**Proteins in lung interstitial fluid from PBS-injected control mice [1-257 of 1288]**

Interstitial fluid was collected from the lungs of adult mice that had received an injection of PBS instead of tumor cells. These mice are the tumor-free comparison for mice carrying lung metastases. Interstitial fluid bathes the cells of a tissue and mixes locally secreted and leaked cellular proteins with proteins filtered from blood.

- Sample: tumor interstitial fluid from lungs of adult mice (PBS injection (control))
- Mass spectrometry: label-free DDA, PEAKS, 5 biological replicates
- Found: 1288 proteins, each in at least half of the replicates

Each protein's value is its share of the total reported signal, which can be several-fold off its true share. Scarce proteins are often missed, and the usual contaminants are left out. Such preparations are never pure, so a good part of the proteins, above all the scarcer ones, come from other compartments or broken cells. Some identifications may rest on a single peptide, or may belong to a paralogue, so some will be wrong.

Rank,Gene,Accession,Description,Amount (%),Usual location
1,Alb,P07724,Albumin,33,secreted
2,Hba,P01942,Hemoglobin subunit alpha,15,
3,Hbb-b1,P02088,Hemoglobin subunit beta-1,11,
4,Tf,Q921I1,Serotransferrin,4.2,secreted
5,Hbb-b2,P02089,Hemoglobin subunit beta-2,2.9,
6,Inmt,P40936,Indolethylamine N-methyltransferase,1.8,cytoplasm
7,Prdx6,O08709,Peroxiredoxin-6,1.8,cytoplasm and lysosome
8,Pzp,Q61838,Pregnancy zone protein,1.7,secreted
9,Aldh1a1,P24549,Aldehyde dehydrogenase 1A1,1.5,cytoplasm and cytosol
10,Serpina3k,P07759,Serine protease inhibitor A3K,1.4,secreted
11,Apoa1,Q00623,Apolipoprotein A-I,0.77,secreted
12,C3,P01027,Complement C3,0.66,secreted and cell surface
13,Dpysl2,O08553,Dihydropyrimidinase-related protein 2,0.63,cytoplasm and cytosol
14,Hpx,Q91X72,Hemopexin,0.56,secreted
15,Anxa5,P48036,Annexin A5,0.56,
16,Ttr,P07309,Transthyretin,0.52,secreted
17,Gapdh,P16858,Glyceraldehyde-3-phosphate dehydrogenase,0.5,cytoplasm and cytosol
18,Fasn,P19096,Fatty acid synthase,0.49,cytoplasm and melanosome
19,Cbr2,P08074,Carbonyl reductase [NADPH] 2,0.48,mitochondrion
20,Mug1,P28665,Murinoglobulin-1,0.43,secreted
21,Pkm,P52480,Pyruvate kinase PKM,0.37,cytoplasm and nucleus
22,Gstm1,P10649,Glutathione S-transferase Mu 1,0.33,cytoplasm
23,Prdx1,P35700,Peroxiredoxin-1,0.3,cytoplasm
24,Vcl,Q64727,Vinculin,0.29,cell membrane and cell junction
25,Gsn,P13020,Gelsolin,0.28,cytoplasm and cytoskeleton
26,Arhgdia,Q99PT1,Rho GDP-dissociation inhibitor 1,0.28,cytoplasm
27,Ahsg,P29699,Alpha-2-HS-glycoprotein,0.28,secreted
28,Serpina1b,P22599,Alpha-1-antitrypsin 1-2,0.28,secreted
29,Anxa3,O35639,Annexin A3,0.26,
30,Eef1a1,P10126,Elongation factor 1-alpha 1,0.23,cytoplasm and nucleus
31,Ppia,P17742,Peptidyl-prolyl cis-trans isomerase A,0.23,cytoplasm and secreted
32,Ca2,P00920,Carbonic anhydrase 2,0.21,cytoplasm and cell membrane
33,Cfl1,P18760,Cofilin-1,0.21,nucleus and cytoplasm
34,Myh9,Q8VDD5,Myosin-9,0.21,cytoplasm and cytoskeleton
35,Gc,P21614,Vitamin D-binding protein,0.2,secreted
36,Anxa6,P14824,Annexin A6,0.2,cytoplasm and melanosome
37,Hsp90ab1,P11499,Heat shock protein HSP 90-beta,0.2,cytoplasm and melanosome
38,Aldoa,P05064,Fructose-bisphosphate aldolase A,0.2,cytoplasm and myofibril
39,Hspa8,P63017,Heat shock cognate 71 kDa protein,0.19,cytoplasm and melanosome
40,Tln1,P26039,Talin-1,0.19,cell projection and ruffle membrane
41,Anxa1,P10107,Annexin A1,0.19,nucleus and cytoplasm
42,Selenbp1,P17563,Methanethiol oxidase,0.18,nucleus and cytoplasm
43,Tkt,P40142,Transketolase,0.18,
44,Ywhaz,P63101,14-3-3 protein zeta/delta,0.17,cytoplasm and melanosome
45,Sod1,P08228,Superoxide dismutase [Cu-Zn],0.17,cytoplasm and nucleus
46,Ywhae,P62259,14-3-3 protein epsilon,0.16,nucleus and cytoplasm
47,Gstp1,P19157,Glutathione S-transferase P 1,0.16,cytoplasm and mitochondrion
48,Ager,Q62151,Advanced glycosylation end product-specific receptor,0.16,cell membrane and cell projection
49,Ces1c,P23953,Carboxylesterase 1C,0.15,endoplasmic reticulum
50,Prdx2,Q61171,Peroxiredoxin-2,0.15,cytoplasm
51,Iqgap1,Q9JKF1,Ras GTPase-activating-like protein IQGAP1,0.15,cell membrane and nucleus
52,Cp,Q61147,Ceruloplasmin,0.14,secreted
53,Dstn,Q9R0P5,Destrin,0.14,
54,Cap1,P40124,Adenylyl cyclase-associated protein 1,0.14,cell membrane
55,Eef2,P58252,Elongation factor 2,0.14,cytoplasm and nucleus
56,Pfn1,P62962,Profilin-1,0.14,cytoplasm and cytoskeleton
57,Eno1,P17182,Alpha-enolase,0.13,cytoplasm and cell membrane
58,Kng1,O08677,Kininogen-1,0.13,secreted and extracellular space
59,Fth1,P09528,Ferritin heavy chain,0.13,cytoplasm and cytoplasmic vesicle
60,Tagln2,Q9WVA4,Transgelin-2,0.12,
61,Ldha,P06151,L-lactate dehydrogenase A chain,0.12,cytoplasm
62,Tpi1,P17751,Triosephosphate isomerase,0.12,cytoplasm
63,Mdh1,P14152,"Malate dehydrogenase, cytoplasmic",0.12,cytoplasm and cytosol
64,Idh1,O88844,Isocitrate dehydrogenase [NADP] cytoplasmic,0.12,cytoplasm and cytosol
65,Pgk1,P09411,Phosphoglycerate kinase 1,0.12,cytoplasm and cytosol
66,Flna,Q8BTM8,Filamin-A,0.12,cytoplasm and cell cortex
67,Gpi,P06745,Glucose-6-phosphate isomerase,0.11,cytoplasm and secreted
68,Acly,Q91V92,ATP-citrate synthase,0.11,cytoplasm and cytosol
69,Fgb,Q8K0E8,Fibrinogen beta chain,0.11,secreted
70,Vcp,Q01853,Transitional endoplasmic reticulum ATPase,0.11,cytoplasm and cytosol
71,Ftl1,P29391,Ferritin light chain 1,0.1,cytoplasm and cytoplasmic vesicle
72,Gstm2,P15626,Glutathione S-transferase Mu 2,0.099,cytoplasm
73,Adh1,P00329,Alcohol dehydrogenase 1,0.097,cytoplasm
74,Hsp90aa1,P07901,Heat shock protein HSP 90-alpha,0.096,nucleus and cytoplasm
75,Gdi2,Q61598,Rab GDP dissociation inhibitor beta,0.095,cytoplasm and membrane
76,Serpinb6,Q60854,Serpin B6,0.094,cytoplasm
77,Pebp1,P70296,Phosphatidylethanolamine-binding protein 1,0.092,cytoplasm
78,Fgg,Q8VCM7,Fibrinogen gamma chain,0.092,secreted
79,Uba1,Q02053,Ubiquitin-like modifier-activating enzyme 1,0.091,cytoplasm and mitochondrion
80,Myl6,Q60605,Myosin light polypeptide 6,0.091,
81,Apoa4,P06728,Apolipoprotein A-IV,0.09,secreted
82,Wdr1,O88342,WD repeat-containing protein 1,0.088,cytoplasm and cytoskeleton
83,Gsta3,P30115,Glutathione S-transferase A3,0.086,cytoplasm
84,Akr1b1,P45376,Aldo-keto reductase family 1 member B1,0.085,cytoplasm
85,Fabp5,Q05816,Fatty acid-binding protein 5,0.084,cytoplasm and nucleus
86,Prep,Q9QUR6,Prolyl endopeptidase,0.083,cytoplasm
87,Serpinc1,P32261,Antithrombin-III,0.082,secreted and extracellular space
88,Lcp1,Q61233,Plastin-2,0.079,cytoplasm and cytoskeleton
89,Ckb,Q04447,Creatine kinase B-type,0.079,cytoplasm and cytosol
90,Tppp3,Q9CRB6,Tubulin polymerization-promoting protein family member 3,0.079,cytoplasm and cytoskeleton
91,Ehd2,Q8BH64,EH domain-containing protein 2,0.076,cell membrane and membrane
92,Scgb1a1,Q06318,Uteroglobin,0.073,secreted
93,Park7,Q99LX0,Parkinson disease protein 7 homolog,0.071,cell membrane and cytoplasm
94,Xdh,Q00519,Xanthine dehydrogenase/oxidase,0.07,cytoplasm and peroxisome
95,Tubb5,P99024,Tubulin beta-5 chain,0.069,cytoplasm and cytoskeleton
96,Ldhb,P16125,L-lactate dehydrogenase B chain,0.069,cytoplasm and mitochondrion
97,Hp,Q61646,Haptoglobin,0.069,secreted
98,Fga,E9PV24,Fibrinogen alpha chain,0.066,secreted
99,Anxa4,P97429,Annexin A4,0.065,zymogen granule membrane
100,Glo1,Q9CPU0,Lactoylglutathione lyase,0.063,
101,Pgd,Q9DCD0,"6-phosphogluconate dehydrogenase, decarboxylating",0.063,cytoplasm
102,Sec14l2,Q99J08,SEC14-like protein 2,0.061,cytoplasm and nucleus
103,Gsto1,O09131,Glutathione S-transferase omega-1,0.061,cytoplasm and cytosol
104,Prdx5,P99029,"Peroxiredoxin-5, mitochondrial",0.061,mitochondrion and cytoplasm
105,Msn,P26041,Moesin,0.06,cell membrane and cytoplasm
106,Dync1h1,Q9JHU4,Cytoplasmic dynein 1 heavy chain 1,0.059,cytoplasm and cytoskeleton
107,Gsta4,P24472,Glutathione S-transferase A4,0.058,cytoplasm
108,Mug2,P28666,Murinoglobulin-2,0.058,secreted
109,Plg,P20918,Plasminogen,0.057,secreted
110,Pgam1,Q9DBJ1,Phosphoglycerate mutase 1,0.055,
111,Cat,P24270,Catalase,0.055,peroxisome
112,Anxa2,P07356,Annexin A2,0.054,secreted and extracellular space
113,C4b,P01029,Complement C4-B,0.054,secreted and cell surface
114,Rnh1,Q91VI7,Ribonuclease inhibitor,0.054,cytoplasm and nucleus
115,Cndp2,Q9D1A2,Cytosolic non-specific dipeptidase,0.053,cytoplasm
116,Capn2,O08529,Calpain-2 catalytic subunit,0.052,cytoplasm and cell membrane
117,Ca1,P13634,Carbonic anhydrase 1,0.051,cytoplasm
118,Aldh2,P47738,"Aldehyde dehydrogenase, mitochondrial",0.051,mitochondrion
119,Tagln,P37804,Transgelin,0.051,cytoplasm
120,Calm1,P0DP26,Calmodulin-1,0.049,cytoplasm and cytoskeleton
121,Actb,P60710,"Actin, cytoplasmic 1",0.049,cytoplasm and cytoskeleton
122,Gpx1,P11352,Glutathione peroxidase 1,0.048,cytoplasm and mitochondrion
123,Ahcy,P50247,Adenosylhomocysteinase,0.048,cytoplasm and melanosome
124,Pnp,P23492,Purine nucleoside phosphorylase,0.048,cytoplasm
125,Pls3,Q99K51,Plastin-3,0.047,cytoplasm
126,Gdi1,P50396,Rab GDP dissociation inhibitor alpha,0.047,cytoplasm and Golgi
127,Samhd1,Q60710,Deoxynucleoside triphosphate triphosphohydrolase SAMHD1,0.047,nucleus and chromosome
128,Mfap4,Q9D1H9,Microfibril-associated glycoprotein 4,0.047,secreted and extracellular space
129,Nme2,Q01768,Nucleoside diphosphate kinase B,0.046,cytoplasm and cell projection
130,Sh3bgrl,Q9JJU8,Adapter Sh3bgrl,0.046,cytoplasm and cytosol
131,Actc1,P68033,"Actin, alpha cardiac muscle 1",0.046,cytoplasm and cytoskeleton
132,Fhl1,P97447,Four and a half LIM domains protein 1,0.045,cytoplasm and nucleus
133,Ywhaq,P68254,14-3-3 protein theta,0.044,cytoplasm
134,Actr3,Q99JY9,Actin-related protein 3,0.044,cytoplasm and cytoskeleton
135,Inhca,Q9DBD0,Inhibitor of carbonic anhydrase,0.044,secreted
136,Vat1,Q62465,Synaptic vesicle membrane protein VAT-1 homolog,0.043,cytoplasm and mitochondrion
137,Hspb1,P14602,Heat shock protein beta-1,0.043,cytoplasm and nucleus
138,Atp6v1a,P50516,V-type proton ATPase catalytic subunit A,0.043,cytoplasm and cytosol
139,Myh11,O08638,Myosin-11,0.043,melanosome and cytoplasm
140,Mb,P04247,Myoglobin,0.041,cytoplasm and sarcoplasm
141,Gyg1,Q9R062,Glycogenin-1,0.041,cytoplasm and nucleus
142,Wars1,P32921,"Tryptophan--tRNA ligase, cytoplasmic",0.041,cytoplasm
143,Ehd4,Q9EQP2,EH domain-containing protein 4,0.041,early endosome membrane and recycling endosome membrane
144,Taldo1,Q93092,Transaldolase,0.04,nucleus and cytoplasm
145,F2,P19221,Prothrombin,0.039,
146,Ces1d,Q8VCT4,Carboxylesterase 1D,0.039,endoplasmic reticulum and cytoplasm
147,Ddt,O35215,D-dopachrome decarboxylase,0.038,cytoplasm
148,Cfb,P04186,Complement factor B,0.037,secreted and cell surface
149,Cfh,P06909,Complement factor H,0.036,secreted
150,Chil3,O35744,Chitinase-like protein 3,0.036,secreted and rough endoplasmic reticulum lumen
151,Aox3,G3X982,Aldehyde oxidase 3,0.035,cytoplasm
152,Hspa4,Q61316,Heat shock 70 kDa protein 4,0.034,cytoplasm
153,Esd,Q9R0P3,S-formylglutathione hydrolase,0.034,cytoplasm and cytoplasmic vesicle
154,Apoc3,P33622,Apolipoprotein C-III,0.034,secreted
155,Mthfd1,Q922D8,"C-1-tetrahydrofolate synthase, cytoplasmic",0.034,cytoplasm
156,Hint1,P70349,Adenosine 5'-monophosphoramidase HINT1,0.034,cytoplasm and nucleus
157,Itih4,A6X935,"Inter alpha-trypsin inhibitor, heavy chain 4",0.033,secreted
158,Got1,P05201,"Aspartate aminotransferase, cytoplasmic",0.033,cytoplasm
159,Gstt1,Q64471,Glutathione S-transferase theta-1,0.032,cytoplasm and nucleus
160,Clic4,Q9QYB1,Chloride intracellular channel protein 4,0.032,cytoplasm and cytoskeleton
161,Acot7,Q91V12,Cytosolic acyl coenzyme A thioester hydrolase,0.032,cytoplasm and cytosol
162,Fermt2,Q8CIB5,Fermitin family homolog 2,0.032,cytoplasm and cell cortex
163,Atic,Q9CWJ9,Bifunctional purine biosynthesis protein ATIC,0.032,cytoplasm and cytosol
164,Blvrb,Q923D2,Flavin reductase (NADPH),0.032,cytoplasm
165,Spr,Q64105,Sepiapterin reductase,0.032,cytoplasm
166,Glod4,Q9CPV4,Glyoxalase domain-containing protein 4,0.031,mitochondrion
167,Serpinf2,Q61247,Alpha-2-antiplasmin,0.031,secreted
168,S100a11,P50543,Protein S100-A11,0.031,cytoplasm and nucleus
169,Clic1,Q9Z1Q5,Chloride intracellular channel protein 1,0.031,nucleus and cytoplasm
170,Crip2,Q9DCT8,Cysteine-rich protein 2,0.031,
171,Csrp1,P97315,Cysteine and glycine-rich protein 1,0.031,nucleus
172,S100a9,P31725,Protein S100-A9,0.03,secreted and cytoplasm
173,Eif5a,P63242,Eukaryotic translation initiation factor 5A-1,0.029,cytoplasm and nucleus
174,G6pdx,Q00612,Glucose-6-phosphate 1-dehydrogenase X,0.029,cytoplasm and cytosol
175,Ppp2r1a,Q76MZ3,Serine/threonine-protein phosphatase 2A 65 kDa regulatory subunit A alpha isoform,0.029,cytoplasm and nucleus
176,Cstb,Q62426,Cystatin-B,0.029,cytoplasm
177,Txn,P10639,Thioredoxin,0.029,nucleus and cytoplasm
178,Ckm,P07310,Creatine kinase M-type,0.029,cytoplasm
179,Tpt1,P63028,Translationally-controlled tumor protein,0.028,cytoplasm
180,Adk,P55264,Adenosine kinase,0.027,nucleus and cytoplasm
181,Fkbp1a,P26883,Peptidyl-prolyl cis-trans isomerase FKBP1A,0.027,cytoplasm and cytosol
182,Psme2,P97372,Proteasome activator complex subunit 2,0.027,
183,Acadvl,P50544,"Very long-chain specific acyl-CoA dehydrogenase, mitochondrial",0.027,mitochondrion
184,Adh5,P28474,Alcohol dehydrogenase class-3,0.026,cytoplasm
185,Lta4h,P24527,Leukotriene A-4 hydrolase,0.026,cytoplasm
186,S100a8,P27005,Protein S100-A8,0.026,secreted and cytoplasm
187,Ehd1,Q9WVK4,EH domain-containing protein 1,0.026,recycling endosome membrane and early endosome membrane
188,Me1,P06801,NADP-dependent malic enzyme,0.025,cytoplasm
189,Psma1,Q9R1P4,Proteasome subunit alpha type-1,0.025,cytoplasm and nucleus
190,Tubb4b,P68372,Tubulin beta-4B chain,0.025,cytoplasm and cytoskeleton
191,Psma7,Q9Z2U0,Proteasome subunit alpha type-7,0.024,cytoplasm and nucleus
192,Ran,P62827,GTP-binding nuclear protein Ran,0.024,nucleus and cytoplasm
193,Ywhab,Q9CQV8,14-3-3 protein beta/alpha,0.024,cytoplasm and melanosome
194,Stip1,Q60864,Stress-induced-phosphoprotein 1,0.024,cytoplasm and nucleus
195,Eef1g,Q9D8N0,Elongation factor 1-gamma,0.024,
196,C5,P06684,Complement C5,0.024,secreted and target cell membrane
197,Eml2,Q7TNG5,Echinoderm microtubule-associated protein-like 2,0.023,cytoplasm and cytoskeleton
198,Psme1,P97371,Proteasome activator complex subunit 1,0.023,
199,Itih2,Q61703,Inter-alpha-trypsin inhibitor heavy chain H2,0.023,secreted
200,Cbr1,P48758,Carbonyl reductase [NADPH] 1,0.023,cytoplasm
201,Arhgap1,Q5FWK3,Rho GTPase-activating protein 1,0.023,cytoplasm
202,Cltc,Q68FD5,Clathrin heavy chain 1,0.022,cytoplasmic vesicle membrane and membrane
203,Psma5,Q9Z2U1,Proteasome subunit alpha type-5,0.022,cytoplasm and nucleus
204,Rsu1,Q01730,Ras suppressor protein 1,0.022,
205,Gimap4,Q99JY3,GTPase IMAP family member 4,0.022,cytoplasm and cytosol
206,Atp6v1b2,P62814,"V-type proton ATPase subunit B, brain isoform",0.022,apical cell membrane and melanosome
207,Cct3,P80318,T-complex protein 1 subunit gamma,0.022,cytoplasm
208,Ca3,P16015,Carbonic anhydrase 3,0.022,cytoplasm
209,Arpc4,P59999,Actin-related protein 2/3 complex subunit 4,0.022,cytoplasm and cytoskeleton
210,Myh14,Q6URW6,Myosin-14,0.022,
211,Cdc42,P60766,Cell division control protein 42 homolog,0.022,cell membrane and midbody
212,S100a6,P14069,Protein S100-A6,0.022,nucleus and cytoplasm
213,Actr2,P61161,Actin-related protein 2,0.021,cytoplasm and cytoskeleton
214,Sod3,O09164,Extracellular superoxide dismutase [Cu-Zn],0.021,secreted and extracellular space
215,Actg1,P63260,"Actin, cytoplasmic 2",0.021,cytoplasm and cytoskeleton
216,Cct8,P42932,T-complex protein 1 subunit theta,0.021,cytoplasm and cytoskeleton
217,Aldh1a7,O35945,"Aldehyde dehydrogenase, cytosolic 1",0.021,cytoplasm
218,Gsr,P47791,"Glutathione reductase, mitochondrial",0.021,mitochondrion and cytoplasm
219,Fah,P35505,Fumarylacetoacetase,0.021,
220,Ywhah,P68510,14-3-3 protein eta,0.021,cytoplasm
221,Vwa5a,Q99KC8,von Willebrand factor A domain-containing protein 5A,0.02,
222,Akr1a1,Q9JII6,Aldo-keto reductase family 1 member A1,0.02,cytoplasm and cytosol
223,Rac1,P63001,Ras-related C3 botulinum toxin substrate 1,0.02,cell membrane and melanosome
224,Cct2,P80314,T-complex protein 1 subunit beta,0.02,cytoplasm
225,Tubb6,Q922F4,Tubulin beta-6 chain,0.02,cytoplasm and cytoskeleton
226,Capns1,O88456,Calpain small subunit 1,0.02,cytoplasm and cell membrane
227,Dpp3,Q99KK7,Dipeptidyl peptidase 3,0.019,cytoplasm and cytosol
228,Pygb,Q8CI94,"Glycogen phosphorylase, brain form",0.019,
229,Psma4,Q9R1P0,Proteasome subunit alpha type-4,0.019,cytoplasm and nucleus
230,Fabp4,P04117,"Fatty acid-binding protein, adipocyte",0.019,cytoplasm and nucleus
231,Igsf10,Q3V1M1,Immunoglobulin superfamily member 10,0.019,secreted
232,Pgm1,Q9D0F9,Phosphoglucomutase-1,0.019,cytoplasm
233,Fetub,Q9QXC1,Fetuin-B,0.018,secreted
234,Hnrnpk,P61979,Heterogeneous nuclear ribonucleoprotein K,0.018,cytoplasm and nucleus
235,Alad,P10518,Delta-aminolevulinic acid dehydratase,0.018,cytoplasm and cytosol
236,Arpc2,Q9CVB6,Actin-related protein 2/3 complex subunit 2,0.018,cytoplasm and cytoskeleton
237,Septin7,O55131,Septin-7,0.018,cytoplasm and chromosome
238,Dars1,Q922B2,"Aspartate--tRNA ligase, cytoplasmic",0.018,cytoplasm
239,Mtpn,P62774,Myotrophin,0.018,cytoplasm and nucleus
240,Impa1,O55023,Inositol monophosphatase 1,0.018,cytoplasm
241,Capzb,P47757,F-actin-capping protein subunit beta,0.018,cytoplasm and cytoskeleton
242,Usp5,P56399,Ubiquitin carboxyl-terminal hydrolase 5,0.017,cytoplasm and stress granule
243,Dpysl3,Q62188,Dihydropyrimidinase-related protein 3,0.017,cytoplasm and cell projection
244,Arhgdib,Q61599,Rho GDP-dissociation inhibitor 2,0.017,cytoplasm and cytosol
245,Psma6,Q9QUM9,Proteasome subunit alpha type-6,0.017,cytoplasm and nucleus
246,Capza2,P47754,F-actin-capping protein subunit alpha-2,0.017,
247,Niban2,Q8R1F1,Protein Niban 2,0.017,cytoplasm and cytosol
248,Nap1l1,P28656,Nucleosome assembly protein 1-like 1,0.016,nucleus and cytoplasm
249,Abhd14b,Q8VCR7,Putative protein-lysine deacylase ABHD14B,0.016,cytoplasm and nucleus
250,Ywhag,P61982,14-3-3 protein gamma,0.016,cytoplasm and cytosol
251,Fabp3,P11404,"Fatty acid-binding protein, heart",0.016,cytoplasm
252,Cryab,P23927,Alpha-crystallin B chain,0.016,cytoplasm and cytosol
253,Serping1,P97290,Plasma protease C1 inhibitor,0.016,secreted
254,Serpinb1a,Q9D154,Leukocyte elastase inhibitor A,0.016,secreted and cytoplasm
255,Txnrd1,Q9JMH6,"Thioredoxin reductase 1, cytoplasmic",0.016,cytoplasm
256,Kif5b,Q61768,Kinesin-1 heavy chain,0.016,cytoplasm and cytoskeleton
257,Septin2,P42208,Septin-2,0.015,cytoplasm and cytoskeleton

Plasma proteins lead the list: albumin, transferrin, hemopexin and protease inhibitors, alongside abundant hemoglobin from the blood the lung holds. Lung-enriched proteins are also present, including indolethylamine N-methyltransferase and the alveolar type I cell marker RAGE (Ager).